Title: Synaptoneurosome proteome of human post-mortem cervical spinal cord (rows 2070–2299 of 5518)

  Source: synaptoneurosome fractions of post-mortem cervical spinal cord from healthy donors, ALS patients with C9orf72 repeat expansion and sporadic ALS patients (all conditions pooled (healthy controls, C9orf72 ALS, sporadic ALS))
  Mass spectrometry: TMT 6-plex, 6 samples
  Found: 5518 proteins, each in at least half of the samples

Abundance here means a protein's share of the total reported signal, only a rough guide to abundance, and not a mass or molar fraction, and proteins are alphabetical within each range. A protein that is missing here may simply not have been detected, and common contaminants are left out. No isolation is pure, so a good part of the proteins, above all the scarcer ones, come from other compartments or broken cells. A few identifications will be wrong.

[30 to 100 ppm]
Gene	Accession	Protein	Annotated in
A1BG	P04217	Alpha-1B-glycoprotein	secreted
ABCB8	Q9NUT2	Mitochondrial potassium channel ATP-binding subunit	mitochondrion
ABCF3	Q9NUQ8	ATP-binding cassette sub-family F member 3	
ABLIM2	Q6H8Q1	Actin-binding LIM protein 2	cytoplasm
ACAN	P16112	Aggrecan core protein	secreted and extracellular space
ADAM23	O75077	Disintegrin and metalloproteinase domain-containing protein 23	cell membrane and secreted
ADK	P55263	Adenosine kinase	nucleus and cytoplasm
ADRM1	Q16186	Proteasomal ubiquitin receptor ADRM1	cytoplasm and nucleus
AGAP1	Q9UPQ3	Arf-GAP with GTPase, ANK repeat and PH domain-containing protein 1	cytoplasm
AGO1	Q9UL18	Protein argonaute-1	cytoplasm and p-body
AHSG	P02765	Alpha-2-HS-glycoprotein	secreted
AIMP1	Q12904	Aminoacyl tRNA synthase complex-interacting multifunctional protein 1	nucleus and cytoplasm
AKR1C2	P52895	Aldo-keto reductase family 1 member C2	cytoplasm and cytosol
AKT1	P31749	RAC-alpha serine/threonine-protein kinase	cytoplasm and nucleus
AMPD2	Q01433	AMP deaminase 2	
APLNR	P35414	Apelin receptor	cell membrane
ARL1	P40616	ADP-ribosylation factor-like protein 1	Golgi and membrane
ARMC6	Q6NXE6	Armadillo repeat-containing protein 6	
ARMH3	Q5T2E6	Armadillo-like helical domain-containing protein 3	Golgi and cytoplasm
ARPC5L	Q9BPX5	Actin-related protein 2/3 complex subunit 5-like protein	cytoplasm and cytoskeleton
ASCC3	Q8N3C0	Activating signal cointegrator 1 complex subunit 3	nucleus and cytoplasm
ATAD1	Q8NBU5	Outer mitochondrial transmembrane helix translocase	mitochondrion and peroxisome
ATAT1	Q5SQI0	Alpha-tubulin N-acetyltransferase 1	cytoplasm and membrane
ATG2B	Q96BY7	Autophagy-related protein 2 homolog B	preautophagosomal structure membrane and lipid droplet
ATP5MK	Q96IX5	ATP synthase F(0) complex subunit k, mitochondrial	mitochondrion
BCL2L13	Q9BXK5	Bcl-2-like protein 13	mitochondrion and nucleus
BDH1	Q02338	D-beta-hydroxybutyrate dehydrogenase, mitochondrial	mitochondrion
BPGM	P07738	Bisphosphoglycerate mutase	
BPHL	Q86WA6	Serine hydrolase BPHL	mitochondrion
C1orf198	Q9H425	Uncharacterized protein C1orf198	cytoplasm
C1QBP	Q07021	Complement component 1 Q subcomponent-binding protein, mitochondrial	mitochondrion and nucleus
C4BPA	P04003	C4b-binding protein alpha chain	secreted
C9	P02748	Complement component C9	secreted and target cell membrane
CAB39L	Q9H9S4	Calcium-binding protein 39-like	
CALCRL	Q16602	Calcitonin gene-related peptide type 1 receptor	cell membrane
CAMK1	Q14012	Calcium/calmodulin-dependent protein kinase type 1	cytoplasm and nucleus
CAMKK2	Q96RR4	Calcium/calmodulin-dependent protein kinase kinase 2	nucleus and cytoplasm
CARHSP1	Q9Y2V2	Calcium-regulated heat-stable protein 1	cytoplasm and p-body
CBR4	Q8N4T8	3-oxoacyl-[acyl-carrier-protein] reductase	mitochondrion
CCDC47	Q96A33	PAT complex subunit CCDC47	endoplasmic reticulum and rough endoplasmic reticulum membrane
CCDC90B	Q9GZT6	Coiled-coil domain-containing protein 90B, mitochondrial	mitochondrion
CCDC93	Q567U6	Coiled-coil domain-containing protein 93	early endosome
CD200	P41217	OX-2 membrane glycoprotein	cell membrane
CFH	P08603	Complement factor H	secreted
CHMP3	Q9Y3E7	Charged multivesicular body protein 3	cytoplasm and cytosol
CNDP1	Q96KN2	Beta-Ala-His dipeptidase	secreted
CNPY3	Q9BT09	Protein canopy homolog 3	endoplasmic reticulum
COPS8	Q99627	COP9 signalosome complex subunit 8	cytoplasm and nucleus
COQ5	Q5HYK3	2-methoxy-6-polyprenyl-1,4-benzoquinol methylase, mitochondrial	mitochondrion
CORO7	P57737	Coronin-7	Golgi and cytoplasmic vesicle
COX7A2	P14406	Cytochrome c oxidase subunit 7A2, mitochondrial	mitochondrion
CPLX2	Q6PUV4	Complexin-2	cytoplasm and cytosol
CSNK1G3	Q9Y6M4	Casein kinase I isoform gamma-3	cytoplasm
CTSB	P07858	Cathepsin B	lysosome and melanosome
CUL2	Q13617	Cullin-2	nucleus
DDX5	P17844	Probable ATP-dependent RNA helicase DDX5	nucleus and nucleolus
DHTKD1	Q96HY7	2-oxoadipate dehydrogenase complex component E1	mitochondrion
DLG2	Q15700	Disks large homolog 2	cell membrane and postsynaptic density
DMAC2L	Q99766	ATP synthase subunit s, mitochondrial	mitochondrion
DNAJA1	P31689	DnaJ homolog subfamily A member 1	membrane and cytoplasm
DNAJA3	Q96EY1	DnaJ homolog subfamily A member 3, mitochondrial	mitochondrion and cytoplasm
DNAJB12	Q9NXW2	DnaJ homolog subfamily B member 12	endoplasmic reticulum and nucleus
DNAJC19	Q96DA6	Mitochondrial import inner membrane translocase subunit TIM14	mitochondrion
DUSP15	Q9H1R2	Dual specificity protein phosphatase 15	cytoplasm and cell membrane
EIF2B3	Q9NR50	Translation initiation factor eIF2B subunit gamma	cytoplasm and cytosol
EIF4A3	P38919	Eukaryotic initiation factor 4A-III	nucleus and cytoplasm
EIF4E	P06730	Eukaryotic translation initiation factor 4E	cytoplasm and p-body
EIF5B	O60841	Eukaryotic translation initiation factor 5B	cytoplasm
ELAVL3	Q14576	ELAV-like protein 3	
EPDR1	Q9UM22	Mammalian ependymin-related protein 1	lysosome and secreted
ERBIN	Q96RT1	Erbin	cell junction and hemidesmosome
ERH	P84090	Enhancer of rudimentary homolog	nucleus
ERI3	O43414	ERI1 exoribonuclease 3	
ERLIN1	O75477	Erlin-1	endoplasmic reticulum
FAF2	Q96CS3	FAS-associated factor 2	cytoplasm and lipid droplet
FARSA	Q9Y285	Phenylalanine--tRNA ligase alpha subunit	cytoplasm
FGF1	P05230	Fibroblast growth factor 1	secreted and cytoplasm
FHIT	P49789	Bis(5'-adenosyl)-triphosphatase	cytoplasm and mitochondrion
FKBP15	Q5T1M5	FK506-binding protein 15	cytoplasm and cell projection
FXR1	P51114	RNA-binding protein FXR1	cytoplasm and cytoplasmic ribonucleoprotein granule
GAD1	Q99259	Glutamate decarboxylase 1	
GALE	Q14376	UDP-glucose 4-epimerase	
GAN	Q9H2C0	Gigaxonin	cytoplasm and cytoskeleton
GGCT	O75223	Gamma-glutamylcyclotransferase	
GGH	Q92820	Gamma-glutamyl hydrolase	secreted and extracellular space
GIPC1	O14908	PDZ domain-containing protein GIPC1	cytoplasm and membrane
GLRX5	Q86SX6	Glutaredoxin-related protein 5, mitochondrial	mitochondrion
GMPPB	Q9Y5P6	Mannose-1-phosphate guanylyltransferase catalytic subunit beta	cytoplasm
GNG3	P63215	Guanine nucleotide-binding protein G(I)/G(S)/G(O) subunit gamma-3	cell membrane
GNPDA2	Q8TDQ7	Glucosamine-6-phosphate deaminase 2	cytoplasm
GOLGA7	Q7Z5G4	Golgin subfamily A member 7	Golgi
GORASP2	Q9H8Y8	Golgi reassembly-stacking protein 2	Golgi and endoplasmic reticulum
GPRC5B	Q9NZH0	G-protein coupled receptor family C group 5 member B	cell membrane and cytoplasmic vesicle membrane
GPS1	Q13098	COP9 signalosome complex subunit 1	cytoplasm and nucleus
H6PD	O95479	GDH/6PGL endoplasmic bifunctional protein	endoplasmic reticulum
HDAC6	Q9UBN7	Protein deacetylase HDAC6	cytoplasm and cytoskeleton
HINT2	Q9BX68	Adenosine 5'-monophosphoramidase HINT2	mitochondrion
HLA-A	P04439	HLA class I histocompatibility antigen, A alpha chain	cell membrane and endoplasmic reticulum
HNRNPA1/HNRNPA1L2	P09651	Heterogeneous nuclear ribonucleoprotein A1	nucleus and cytoplasm
HPX	P02790	Hemopexin	secreted
HTATIP2	Q9BUP3	Protein HTATIP2	cytoplasm
IBA57	Q5T440	Iron-sulfur cluster assembly factor IBA57, mitochondrial	mitochondrion
IFIT3	O14879	Interferon-induced protein with tetratricopeptide repeats 3	cytoplasm and mitochondrion
KAZN	Q674X7	Kazrin	cytoplasm and cytoskeleton
KCNA1	Q09470	Potassium voltage-gated channel subfamily A member 1	cell membrane and membrane
KCNN3	Q9UGI6	Small conductance calcium-activated potassium channel protein 3	cell membrane and cytoplasm
KGD4	P82909	Alpha-ketoglutarate dehydrogenase component 4	mitochondrion
KHSRP	Q92945	Far upstream element-binding protein 2	nucleus and cytoplasm
KNG1	P01042	Kininogen-1	secreted and extracellular space
KPNA4	O00629	Importin subunit alpha-3	cytoplasm and nucleus
LACTB2	Q53H82	Endoribonuclease LACTB2	mitochondrion
LAMTOR1	Q6IAA8	Ragulator complex protein LAMTOR1	lysosome and late endosome membrane
LEMD2	Q8NC56	LEM domain-containing protein 2	nucleus and cytoplasm
LIPA	P38571	Lysosomal acid lipase/cholesteryl ester hydrolase	lysosome
LMNB1	P20700	Lamin-B1	nucleus
LPCAT2	Q7L5N7	Lysophosphatidylcholine acyltransferase 2	endoplasmic reticulum and Golgi
MAGED2	Q9UNF1	Melanoma-associated antigen D2	
MAN2A1	Q16706	Alpha-mannosidase 2	Golgi
MCEE	Q96PE7	Methylmalonyl-CoA epimerase, mitochondrial	mitochondrion
MECR	Q9BV79	Enoyl-[acyl-carrier-protein] reductase, mitochondrial	mitochondrion and cytoplasm
MIA3	Q5JRA6	Transport and Golgi organization protein 1 homolog	endoplasmic reticulum
MLEC	Q14165	Malectin	endoplasmic reticulum
MMS19	Q96T76	MMS19 nucleotide excision repair protein homolog	nucleus and cytoplasm
MSRA	Q9UJ68	Mitochondrial peptide methionine sulfoxide reductase	mitochondrion and cytoplasm
MT-ATP8	P03928	ATP synthase F(0) complex subunit 8	mitochondrion
MTCL3	Q5TF21	Microtubule cross-linking factor 3	membrane
MTMR9	Q96QG7	Myotubularin-related protein 9	cytoplasm and cell projection
MTSS2	Q765P7	Protein MTSS 2	cytoplasm and cell projection
MVD	P53602	Diphosphomevalonate decarboxylase	cytoplasm
MYCBP2	O75592	E3 ubiquitin-protein ligase MYCBP2	nucleus and cell projection
NAPEPLD	Q6IQ20	N-acyl-phosphatidylethanolamine-hydrolyzing phospholipase D	Golgi and early endosome membrane
NCKIPSD	Q9NZQ3	NCK-interacting protein with SH3 domain	nucleus
NDUFAB1	O14561	Acyl carrier protein, mitochondrial	mitochondrion
NDUFAF6	Q330K2	NADH dehydrogenase (ubiquinone) complex I, assembly factor 6	mitochondrion and cytoplasm
NDUFB11	Q9NX14	NADH dehydrogenase [ubiquinone] 1 beta subcomplex subunit 11, mitochondrial	mitochondrion
NPLOC4	Q8TAT6	Nuclear protein localization protein 4 homolog	cytoplasm and cytosol
NUDCD3	Q8IVD9	NudC domain-containing protein 3	
NUDT12	Q9BQG2	NAD-capped RNA hydrolase NUDT12	cytoplasm and peroxisome
NUDT16	Q96DE0	U8 snoRNA-decapping enzyme	nucleus and nucleoplasm
NUDT9	Q9BW91	ADP-ribose pyrophosphatase, mitochondrial	mitochondrion
OCIAD1	Q9NX40	OCIA domain-containing protein 1	endosome
OPCML	Q14982	Opioid-binding protein/cell adhesion molecule	cell membrane
OSTF1	Q92882	Osteoclast-stimulating factor 1	cytoplasm
OXSR1	O95747	Serine/threonine-protein kinase OSR1	cytoplasm
PAM	P19021	Peptidyl-glycine alpha-amidating monooxygenase	cytoplasmic vesicle and secretory vesicle membrane
PCDH17	O14917	Protocadherin-17	cell membrane
PEX19	P40855	Peroxisomal biogenesis factor 19	cytoplasm and peroxisome
PIK3R4	Q99570	Phosphoinositide 3-kinase regulatory subunit 4	late endosome and cytoplasmic vesicle
PIPOX	Q9P0Z9	Peroxisomal sarcosine oxidase	peroxisome
PLAAT3	P53816	Phospholipase A and acyltransferase 3	cell membrane and cytoplasm
PLXNA1	Q9UIW2	Plexin-A1	cell membrane
POFUT1	Q9H488	GDP-fucose protein O-fucosyltransferase 1	endoplasmic reticulum
PPEF1	O14829	Serine/threonine-protein phosphatase with EF-hands 1	
PRELP	P51888	Prolargin	secreted and extracellular space
PRKAR2A	P13861	cAMP-dependent protein kinase type II-alpha regulatory subunit	cytoplasm and cell membrane
PRKRA	O75569	Interferon-inducible double-stranded RNA-dependent protein kinase activator A	cytoplasm and perinuclear region
PRMT3	O60678	Protein arginine N-methyltransferase 3	cytoplasm and cytosol
PRRT2	Q7Z6L0	Proline-rich transmembrane protein 2	cell membrane and presynaptic cell membrane
PRXL2B	Q8TBF2	Prostamide/prostaglandin F synthase	cytoplasm and cytosol
PSD3	Q9NYI0	PH and SEC7 domain-containing protein 3	cell membrane and cell projection
PSMA2	P25787	Proteasome subunit alpha type-2	cytoplasm and nucleus
PXK	Q7Z7A4	PX domain-containing protein kinase-like protein	cytoplasm and cell membrane
QNG1	Q5T6V5	Queuosine 5'-phosphate N-glycosylase/hydrolase	
QSOX2	Q6ZRP7	Sulfhydryl oxidase 2	membrane and secreted
RAB11FIP5	Q9BXF6	Rab11 family-interacting protein 5	cytoplasm and recycling endosome membrane
RAB9A	P51151	Ras-related protein Rab-9A	cell membrane and endoplasmic reticulum
RASA3	Q14644	Ras GTPase-activating protein 3	cell membrane
RBBP4	Q09028	Histone-binding protein RBBP4	nucleus and chromosome
RDH14	Q9HBH5	Retinol dehydrogenase 14	
RELCH	Q9P260	RAB11-binding protein RELCH	recycling endosome and Golgi
RHOC	P08134	Rho-related GTP-binding protein RhoC	cell membrane and cleavage furrow
RIDA	P52758	2-iminobutanoate/2-iminopropanoate deaminase	cytoplasm and nucleus
ROCK1	Q13464	Rho-associated protein kinase 1	cytoplasm and cytoskeleton
RPL19	P84098	Large ribosomal subunit protein eL19	cytoplasm
RPL34	P49207	Large ribosomal subunit protein eL34	cytoplasm and cytosol
RPS14	P62263	Small ribosomal subunit protein uS11	cytoplasm and nucleus
RPS21	P63220	Small ribosomal subunit protein eS21	cytoplasm and cytosol
RPS27L/RPS27	Q71UM5	Ribosomal protein eS27-like	
RRAGA/RRAGB	Q7L523	Ras-related GTP-binding protein A	cytoplasm and nucleus
RRAS	P10301	Ras-related protein R-Ras	cell membrane
SAMHD1	Q9Y3Z3	Deoxynucleoside triphosphate triphosphohydrolase SAMHD1	nucleus and chromosome
SARDH	Q9UL12	Sarcosine dehydrogenase, mitochondrial	mitochondrion
SCG3	Q8WXD2	Secretogranin-3	cytoplasmic vesicle and secretory vesicle
SCN2A/SCN3A	Q99250	Sodium channel protein type 2 subunit alpha	cell membrane
SDHD	O14521	Succinate dehydrogenase [ubiquinone] cytochrome b small subunit, mitochondrial	mitochondrion
SDSL	Q96GA7	Serine dehydratase-like	
SELENOW	P63302	Selenoprotein W	cytoplasm
SEPTIN6	Q14141	Septin-6	cytoplasm and cytoskeleton
SERPINH1	P50454	Serpin H1	endoplasmic reticulum
SF3B3	Q15393	Splicing factor 3B subunit 3	nucleus
SH3BGRL2	Q9UJC5	SH3 domain-binding glutamic acid-rich-like protein 2	nucleus
SH3GLB1	Q9Y371	Endophilin-B1	cytoplasm and Golgi
SLC25A25	Q6KCM7	Mitochondrial adenyl nucleotide antiporter SLC25A25	mitochondrion
SLC30A9	Q6PML9	Proton-coupled zinc antiporter SLC30A9, mitochondrial	mitochondrion and nucleus
SLC4A8	Q2Y0W8	Electroneutral sodium bicarbonate exchanger 1	apical cell membrane and basolateral cell membrane
SLC6A5	Q9Y345	Sodium- and chloride-dependent glycine transporter 2	cell membrane
SLIRP	Q9GZT3	SRA stem-loop-interacting RNA-binding protein, mitochondrial	mitochondrion and nucleus
SLK	Q9H2G2	STE20-like serine/threonine-protein kinase	cytoplasm
SMAP1	Q8IYB5	Stromal membrane-associated protein 1	cell membrane
SNX30	Q5VWJ9	Sorting nexin-30	early endosome membrane
SOS1	Q07889	Son of sevenless homolog 1	
SPAG9	O60271	C-Jun-amino-terminal kinase-interacting protein 4	cytoplasm and perinuclear region
SPARCL1	Q14515	SPARC-like protein 1	secreted and extracellular space
SPATA20	Q8TB22	Spermatogenesis-associated protein 20	secreted
SRM	P19623	Spermidine synthase	
SRP68	Q9UHB9	Signal recognition particle subunit SRP68	cytoplasm and nucleus
SRPRB	Q9Y5M8	Signal recognition particle receptor subunit beta	endoplasmic reticulum
STIM1	Q13586	Stromal interaction molecule 1	cell membrane and endoplasmic reticulum
STX4	Q12846	Syntaxin-4	cell membrane and cell projection
SYNGR2	O43760	Synaptogyrin-2	cytoplasmic vesicle membrane and cytoplasmic vesicle
SYNJ2	O15056	Synaptojanin-2	cytoplasm and cell membrane
TGFBI	Q15582	Transforming growth factor-beta-induced protein ig-h3	secreted and extracellular space
TGFBRAP1	Q8WUH2	Transforming growth factor-beta receptor-associated protein 1	cytoplasm and early endosome
TIPRL	O75663	TIP41-like protein	cytoplasm
TMED7	Q9Y3B3	Transmembrane emp24 domain-containing protein 7	endoplasmic reticulum and Golgi
TMEM205	Q6UW68	Transmembrane protein 205	membrane
TMEM245	Q9H330	Transmembrane protein 245	membrane
TPD52	P55327	Tumor protein D52	
TRAF3	Q13114	TNF receptor-associated factor 3	cytoplasm and endosome
TRMT10C	Q7L0Y3	tRNA methyltransferase 10 homolog C	mitochondrion
TRPM3	Q9HCF6	Transient receptor potential cation channel subfamily M member 3	cell membrane
TSNAX	Q99598	Translin-associated protein X	cytoplasm and perinuclear region
TST	Q16762	Thiosulfate sulfurtransferase	mitochondrion
TTYH2	Q9BSA4	Protein tweety homolog 2	cell membrane
TUBB8	Q3ZCM7	Tubulin beta-8 chain	cytoplasm and cytoskeleton
TXNDC5	Q8NBS9	Thioredoxin domain-containing protein 5	endoplasmic reticulum
TXNL1	O43396	Thioredoxin-like protein 1	cytoplasm and nucleus
USP24	Q9UPU5	Ubiquitin carboxyl-terminal hydrolase 24	
WASHC2C/WASHC2A	Q9Y4E1	WASH complex subunit 2C	early endosome membrane and cell membrane
YARS2	Q9Y2Z4	Tyrosine--tRNA ligase, mitochondrial	mitochondrion